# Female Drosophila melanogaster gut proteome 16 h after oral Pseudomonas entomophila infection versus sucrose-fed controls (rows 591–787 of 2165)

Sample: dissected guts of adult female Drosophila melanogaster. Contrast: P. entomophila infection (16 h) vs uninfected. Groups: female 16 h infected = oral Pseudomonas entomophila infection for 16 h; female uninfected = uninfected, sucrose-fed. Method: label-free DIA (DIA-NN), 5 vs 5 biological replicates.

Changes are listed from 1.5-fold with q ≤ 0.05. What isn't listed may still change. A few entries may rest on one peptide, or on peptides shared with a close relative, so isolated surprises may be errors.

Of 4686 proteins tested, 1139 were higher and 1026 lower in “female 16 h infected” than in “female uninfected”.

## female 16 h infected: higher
gene name,protein,fold,consistent replicates,q
tank,IP13216p,2.7-fold,5/5,2e-05
sxc,Protein O-GlcNAc transferase,2.7-fold,5/5,0.0001
Dmel\CG32719,DUF4729 domain-containing protein,2.7-fold,5/5,0.002
cher,Filamin-A,2.7-fold,5/5,2e-06
Dmel\CG1236,Glyoxylate reductase/hydroxypyruvate reductase,2.7-fold,5/5,3e-06
Yp3,Vitellogenin-3,2.7-fold,5/5,0.001
Cog6,Conserved oligomeric Golgi complex subunit 6,2.7-fold,5/5,0.002
scu,3-hydroxyacyl-CoA dehydrogenase type-2,2.7-fold,5/5,2e-05
CCT3,T-complex protein 1 subunit gamma,2.7-fold,5/5,1e-06
CkIIbeta,Casein kinase II subunit beta,2.7-fold,5/5,0.0002
ATPsyndelta,"ATP synthase, delta subunit, isoform A",2.7-fold,5/5,0.001
mRpS2,Mitochondrial ribosomal protein S2,2.7-fold,5/5,4e-07
GlyRS,Glycine--tRNA ligase,2.7-fold,5/5,5e-07
Acsf2,"Medium-chain acyl-CoA ligase ACSF2, mitochondrial",2.7-fold,5/5,1e-06
ref(2)P,Protein ref(2)P,2.7-fold,5/5,8e-06
Ak1,Adenylate kinase 1,2.7-fold,5/5,0.0002
pst,GH06117p,2.7-fold,5/5,9e-06
Tango1,Transport and Golgi organization protein 1,2.7-fold,5/5,4e-07
alc,"Alicorn, isoform A",2.7-fold,5/5,7e-05
Decay,AT03047p,2.6-fold,5/5,5e-06
Idh3b,Isocitric dehydrogenase subunit beta,2.6-fold,5/5,8e-06
Hsc70-3,Endoplasmic reticulum chaperone BiP,2.6-fold,5/5,2e-06
hook,Protein hook,2.6-fold,5/5,0.0009
Dmel\CG1983,Pyridoxal phosphate homeostasis protein,2.6-fold,5/5,6e-05
Uro,Uricase,2.6-fold,5/5,0.0005
Polr2C,DNA-directed RNA polymerase II subunit RPB3,2.6-fold,5/5,0.002
SerRS-m,Serine--tRNA ligase,2.6-fold,5/5,0.0005
Phb1,Prohibitin 1,2.6-fold,5/5,4e-05
Adh,Alcohol dehydrogenase,2.6-fold,5/5,2e-05
rhea,"Rhea, isoform B",2.6-fold,5/5,2e-06
CG10616,Protein odr-4 homolog,2.6-fold,5/5,8e-05
Idgf2,Chitinase-like protein Idgf2,2.6-fold,5/5,5e-06
Pde8,"High affinity cAMP-specific and IBMX-insensitive 3',5'-cyclic phosphodiesterase 8",2.6-fold,5/5,5e-05
Mpc1,Mitochondrial pyruvate carrier 1,2.6-fold,5/5,0.003
alpha-Est5,"Alpha-Esterase-5, isoform B",2.6-fold,5/5,6e-07
CHKov2,CHK domain ov2,2.6-fold,5/5,0.0003
Dmel\CG13658,CHK domain-containing protein,2.6-fold,5/5,2e-05
Hacl,2-hydroxyacyl-CoA lyase,2.6-fold,5/5,3e-05
CG17726,"Protein arginine methyltransferase NDUFAF7 homolog, mitochondrial",2.6-fold,5/5,0.0004
CRAT,"Carnitine O-Acetyl-Transferase, isoform A",2.6-fold,5/5,4e-06
Idh3g,"Isocitrate dehydrogenase (NAD(+)) 3 non-catalytic subunit gamma, isoform A",2.6-fold,5/5,6e-06
Mtpbeta,acetyl-CoA C-acyltransferase,2.6-fold,5/5,1e-06
p47,NSFL1 cofactor p47,2.6-fold,5/5,6e-05
mod(mdg4),Modifier of mdg4,2.6-fold,5/5,0.003
ND-75,"NADH-ubiquinone oxidoreductase 75 kDa subunit, mitochondrial",2.6-fold,5/5,9e-07
Dmel\CG3520,FI21439p1,2.6-fold,5/5,0.002
Dmel\CG31373,Peptide deformylase,2.6-fold,5/5,0.0002
wdp,Protein windpipe,2.6-fold,5/5,0.0001
Septin1,Septin-1,2.5-fold,5/5,3e-05
Yp1,Vitellogenin-1,2.5-fold,5/5,0.004
Dmel\CG14657,LD28447p,2.5-fold,5/5,0.006
CG5340,LD12611p,2.5-fold,5/5,5e-05
Pdi,Protein disulfide-isomerase,2.5-fold,5/5,1e-05
yata,N-terminal kinase-like protein,2.5-fold,5/5,2e-05
Ldh,L-lactate dehydrogenase,2.5-fold,5/5,0.0001
CG45078,Uncharacterized protein CG45078,2.5-fold,5/5,0.0002
GstO1,Glutathione S transferase O1,2.5-fold,5/5,0.006
Idgf5,Chitinase-like protein Idgf5,2.5-fold,5/5,0.0005
Ald1,Fructose-bisphosphate aldolase,2.5-fold,5/5,3e-06
CG2614,eEF1A lysine and N-terminal methyltransferase homolog,2.5-fold,5/5,2e-05
CG31177,Aminopeptidase,2.5-fold,5/5,0.0005
chic,Profilin,2.5-fold,5/5,0.0003
Aprt,Adenine phosphoribosyltransferase,2.5-fold,5/5,1e-05
Ech1,,2.5-fold,5/5,2e-06
Men,Malic enzyme,2.5-fold,5/5,2e-06
CG3760,Protein CDV3 homolog,2.5-fold,5/5,4e-05
Dmel\CG31548,Ketoreductase domain-containing protein,2.5-fold,5/5,3e-06
Gmppb,Mannose-1-phosphate guanylyltransferase catalytic subunit beta,2.5-fold,5/5,2e-05
CCT8,T-complex protein 1 subunit theta,2.5-fold,5/5,3e-05
Sptr,Sepiapterin reductase,2.5-fold,5/5,2e-06
Tig,Tiggrin,2.5-fold,5/5,6e-06
Edc3,Enhancer of mRNA-decapping protein 3,2.5-fold,5/5,4e-05
CysRS,"Cysteine--tRNA ligase, cytoplasmic",2.5-fold,5/5,1e-06
Sms,"Spermine synthase, isoform D",2.5-fold,5/5,9e-06
Cyp12c1,"Probable cytochrome P450 12c1, mitochondrial",2.5-fold,5/5,7e-06
Acsx5,RE54693p,2.5-fold,5/5,6e-06
Syx7,LD23667p,2.4-fold,5/5,0.0005
CG18170,Oxoglutarate dehydrogenase (succinyl-transferring),2.4-fold,5/5,5e-05
Dmel\CG3663,Isochorismatase domain-containing protein 1,2.4-fold,5/5,4e-06
Nfs1,"Cysteine desulfurase, mitochondrial",2.4-fold,5/5,9e-05
r-l,Uridine 5'-monophosphate synthase,2.4-fold,5/5,7e-05
Pmm2,Phosphomannomutase,2.4-fold,5/5,1e-05
Dmel\CG6733,N-acyl-aliphatic-L-amino acid amidohydrolase,2.4-fold,5/5,0.006
Zasp52,PDZ and LIM domain protein Zasp,2.4-fold,5/5,8e-05
Unc-115a,"Uncoordinated 115a, isoform B",2.4-fold,5/5,9e-06
Hsp60A/Hsp60C,Heat shock protein 60A,2.4-fold,5/5,3e-05
Irp-1B,Cytoplasmic aconitate hydratase,2.4-fold,5/5,7e-06
bur,GMP synthase (glutamine-hydrolyzing),2.4-fold,5/5,2e-05
prtp,Thioredoxin domain-containing protein 5 homolog,2.4-fold,5/5,0.0004
ND-ASHI,"NADH dehydrogenase [ubiquinone] 1 beta subcomplex subunit 8, mitochondrial",2.4-fold,5/5,0.0006
Mdh2,"Malate dehydrogenase, mitochondrial",2.4-fold,5/5,3e-05
mt:CoII,Cytochrome c oxidase subunit 2,2.4-fold,5/5,0.005
Pka-R2,cAMP-dependent protein kinase type II regulatory subunit,2.4-fold,5/5,0.0005
TER94,Transitional endoplasmic reticulum ATPase TER94,2.4-fold,5/5,1e-06
Cdc42,Cdc42 homolog,2.4-fold,5/5,3e-05
Nmdmc,"Bifunctional methylenetetrahydrofolate dehydrogenase/cyclohydrolase, mitochondrial",2.4-fold,5/5,4e-05
Dmel\CG3909,Uncharacterized protein,2.4-fold,5/5,0.0001
Dmel\CG5611,IP11341p,2.4-fold,5/5,0.0005

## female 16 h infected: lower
symbol,protein name,matched species,fold,consistent replicates,q
CG15347-RB,LP18071p,Drosophila melanogaster,3.4-fold,5/5,2e-06
Spn77Bc,GH21475p,Drosophila melanogaster,3.4-fold,3/3,0.02
Lamtor2,Ragulator complex protein LAMTOR2 homolog,Drosophila melanogaster,3.4-fold,3/3,0.0004
Lfg,AT21555p,Drosophila melanogaster,3.3-fold,5/5,9e-06
Dmel\CG17996,COX assembly mitochondrial protein,Drosophila melanogaster,3.3-fold,5/5,6e-06
Syb,Synaptobrevin,Drosophila melanogaster,3.3-fold,5/5,2e-06
Mipp1,Multiple inositol polyphosphate phosphatase 1,Drosophila melanogaster,3.3-fold,5/5,2e-07
p8,RH17958p,Drosophila melanogaster,3.3-fold,5/5,0.0002
fz2,Frizzled-2,Drosophila melanogaster,3.3-fold,2/2,0.02
Nca,Neurocalcin homolog,Drosophila melanogaster,3.3-fold,5/5,0.002
EG:8D8.3,EG:8D8.3 protein,Drosophila melanogaster,3.3-fold,5/5,3e-07
Alg12,"Dol-P-Man:Man(7)GlcNAc(2)-PP-Dol alpha-1,6-mannosyltransferase",Drosophila melanogaster,3.3-fold,5/5,6e-05
Start1,Steroidogenic acute regulatory protein-like,Drosophila melanogaster,3.3-fold,4/4,0.0003
Dmel\CG6191,"Uncharacterized protein, isoform C",Drosophila melanogaster,3.2-fold,5/5,0.0002
Dmel\CG13991,Uncharacterized protein,Drosophila melanogaster,3.2-fold,5/5,4e-05
Dmel\CG1407,Palmitoyltransferase,Drosophila melanogaster,3.2-fold,5/5,9e-07
mt:ND1,NADH-ubiquinone oxidoreductase chain 1,Drosophila melanogaster,3.2-fold,5/5,0.0001
Dmel\CG8785,GH04538p,Drosophila melanogaster,3.2-fold,5/5,1e-06
vanin-like,Vanin-like protein 1,Drosophila melanogaster,3.2-fold,5/5,3e-05
Jwa,PRA1 family protein,Drosophila melanogaster,3.2-fold,5/5,5e-06
COX5A,"Cytochrome c oxidase subunit 5A, mitochondrial",Drosophila melanogaster,3.2-fold,5/5,2e-05
Taf3,TBP-associated factor 3,Drosophila melanogaster,3.2-fold,5/5,0.0001
Odj,LD33778p,Drosophila melanogaster,3.2-fold,4/4,9e-05
CNT2,Sodium/nucleoside cotransporter,Drosophila melanogaster,3.1-fold,5/5,1e-06
Bre1,E3 ubiquitin-protein ligase Bre1,Drosophila melanogaster,3.1-fold,4/4,0.004
Dmel\CG14495,IP19117p,Drosophila melanogaster,3.1-fold,3/3,0.0009
D19B,D19B,Drosophila melanogaster,3.1-fold,5/5,0.002
Caf1-180,"Chromatin assembly factor 1, p180 subunit",Drosophila melanogaster,3.1-fold,5/5,0.0002
kri,"Krishah, isoform B",Drosophila melanogaster,3.1-fold,5/5,0.002
AdipoR,Adiponectin receptor protein,Drosophila melanogaster,3.1-fold,4/4,2e-05
Dmel\CG3841,Carboxylic ester hydrolase,Drosophila melanogaster,3.1-fold,5/5,0.0003
drn,"Doctor no, isoform B",Drosophila melanogaster,3.1-fold,5/5,2e-05
BP1015,DUF753 domain-containing protein,Drosophila melanogaster,3.1-fold,5/5,0.0002
Acbp2,Acyl-CoA-binding protein homolog,Drosophila melanogaster,3.1-fold,5/5,6e-06
ksh,Protein kish,Drosophila melanogaster,3.1-fold,5/5,6e-06
PNUTS,"Phosphatase 1 nuclear targeting subunit, isoform D",Drosophila melanogaster,3.1-fold,5/5,9e-05
Dmel\CG11699,Transmembrane protein 242,Drosophila melanogaster,3.1-fold,5/5,1e-05
Gprk2,G protein-coupled receptor kinase 2,Drosophila melanogaster,3.1-fold,4/4,0.0002
OtopLb,GH01206p,Drosophila melanogaster,3.1-fold,5/5,2e-05
CG8054,GH23453p,Drosophila melanogaster,3.1-fold,5/5,0.0006
CG42325,"Uncharacterized protein, isoform A",Drosophila melanogaster,3.1-fold,4/4,0.0009
Dmel\CG5447,Ras modification protein ERF4,Drosophila melanogaster,3-fold,5/5,2e-05
CG1161,Uncharacterized protein CG1161,Drosophila melanogaster,3-fold,5/5,4e-06
Nmda1,GH11283p,Drosophila melanogaster,3-fold,4/4,4e-05
mt:Cyt-b,Cytochrome b,Drosophila melanogaster,3-fold,5/5,6e-06
Fuca,Putative alpha-L-fucosidase,Drosophila melanogaster,3-fold,5/5,0.0001
CT10168,GH05102p,Drosophila melanogaster,3-fold,5/5,1e-06
Pebp1,LP12095p,Drosophila melanogaster,3-fold,5/5,1e-06
Tango9,LP09696p,Drosophila melanogaster,3-fold,3/3,0.01
Dmel\CG42376,GH09380p1,Drosophila melanogaster,3-fold,5/5,3e-05
Prip,MIP17260p,Drosophila melanogaster,3-fold,5/5,3e-05
BcDNA:RE11532,RE11532p,Drosophila melanogaster,3-fold,2/2,0.005
Manf,Mesencephalic astrocyte-derived neurotrophic factor homolog,Drosophila melanogaster,3-fold,5/5,8e-06
mt:ND4,NADH-ubiquinone oxidoreductase chain 4,Drosophila melanogaster,3-fold,5/5,0.001
Dmel\CG3106,GH10201p,Drosophila melanogaster,3-fold,5/5,1e-06
UQCR-11,Cytochrome b-c1 complex subunit 6,Drosophila melanogaster,3-fold,5/5,9e-07
GILT2,GILT-like protein 2,Drosophila melanogaster,3-fold,4/4,1e-05
Atet,"ABC transporter expressed in trachea, isoform A",Drosophila melanogaster,3-fold,4/4,0.0001
Larp7,La-related protein 7,Drosophila melanogaster,3-fold,2/2,0.0005
Dmel\CG3987,GH09123p,Drosophila melanogaster,2.9-fold,5/5,6e-06
Cpes,Ceramide phosphoethanolamine synthase,Drosophila melanogaster,2.9-fold,4/4,0.004
AP-2sigma,AP complex subunit sigma,Drosophila melanogaster,2.9-fold,5/5,1e-05
Dmel\CG32054,Major facilitator superfamily (MFS) profile domain-containing protein,Drosophila melanogaster,2.9-fold,5/5,5e-06
Ggt-1,"Gamma-glutamyl transpeptidase, isoform A",Drosophila melanogaster,2.9-fold,5/5,4e-06
Ccdc58,Protein MIX23,Drosophila melanogaster,2.9-fold,5/5,5e-07
SmD3,Small nuclear ribonucleoprotein Sm D3,Drosophila melanogaster,2.9-fold,5/5,2e-06
santa-maria,"Scavenger receptor acting in neural tissue and majority of rhodopsin is absent, isoform A",Drosophila melanogaster,2.9-fold,5/5,0.005
Klp98A,Kinesin-like protein Klp98A,Drosophila melanogaster,2.9-fold,5/5,2e-05
Tom6,GEO13367p1,Drosophila melanogaster,2.9-fold,5/5,3e-05
Dmel\CG33181,"Uncharacterized protein, isoform C",Drosophila melanogaster,2.9-fold,5/5,2e-05
Mdr50,ABC-type xenobiotic transporter,Drosophila melanogaster,2.9-fold,5/5,3e-05
Dmel\CG14120,DNA/RNA non-specific endonuclease domain-containing protein,Drosophila melanogaster,2.9-fold,5/5,6e-05
CrebB,Cyclic AMP response element-binding protein B,Drosophila melanogaster,2.9-fold,4/4,0.0003
Dip-C,"Dipeptidase C, isoform A",Drosophila melanogaster,2.9-fold,5/5,2e-05
Tsp29Fa,Tetraspanin,Drosophila melanogaster,2.9-fold,5/5,1e-06
MFS1,Major facilitator superfamily transporter 1,Drosophila melanogaster,2.8-fold,5/5,9e-05
SP108,FI06405p,Drosophila melanogaster,2.8-fold,4/4,0.0002
nebu,HL01062p,Drosophila melanogaster,2.8-fold,5/5,1e-06
pdxB,Erythronate-4-phosphate dehydrogenase,Pseudomonas entomophila,2.8-fold,5/5,3e-05
Dmel\CG4957,Transcriptional regulatory protein,Drosophila melanogaster,2.8-fold,5/5,0.0001
Pal2,Peptidyl-alpha-hydroxyglycine alpha-amidating lyase 2,Drosophila melanogaster,2.8-fold,5/5,1e-05
mRpL35,Large ribosomal subunit protein bL35m,Drosophila melanogaster,2.8-fold,5/5,0.0002
Inx2,Innexin inx2,Drosophila melanogaster,2.8-fold,5/5,2e-06
CG4928,UNC93-like protein,Drosophila melanogaster,2.8-fold,5/5,6e-06
Npc2e,Niemann-Pick type C-2e,Drosophila melanogaster,2.8-fold,2/2,0.005
Dmel\CG8034,"Uncharacterized protein, isoform A",Drosophila melanogaster,2.8-fold,5/5,2e-05
Pcif1,FI17508p1,Drosophila melanogaster,2.8-fold,3/3,0.0003
Ssk,Protein snakeskin,Drosophila melanogaster,2.8-fold,5/5,0.002
crok,UPAR/Ly6 domain-containing protein crok,Drosophila melanogaster,2.8-fold,3/3,0.004
Srg2,GH19118p,Drosophila melanogaster,2.8-fold,5/5,1e-06
LP06294.5prime,LP17136p,Drosophila melanogaster,2.8-fold,4/4,0.0002
Tsp42Eq,FI23944p1,Drosophila melanogaster,2.8-fold,5/5,0.0003
Tsp42Ed,Tetraspanin,Drosophila melanogaster,2.7-fold,5/5,4e-06
Dmel\CG11162,Fatty acid hydroxylase domain-containing protein,Drosophila melanogaster,2.7-fold,5/5,9e-06
Dmel\CG32069,Immediate early response 3-interacting protein 1,Drosophila melanogaster,2.7-fold,5/5,7e-05
Dmel\CG9921,RE16337p,Drosophila melanogaster,2.7-fold,5/5,0.0001
raskol,Ras GTPase-activating protein raskol,Drosophila melanogaster,2.7-fold,4/4,0.02
Bdbt,Protein Bride of doubletime,Drosophila melanogaster,2.7-fold,5/5,4e-05
Nazo,Protein Nazo,Drosophila melanogaster,2.7-fold,5/5,6e-07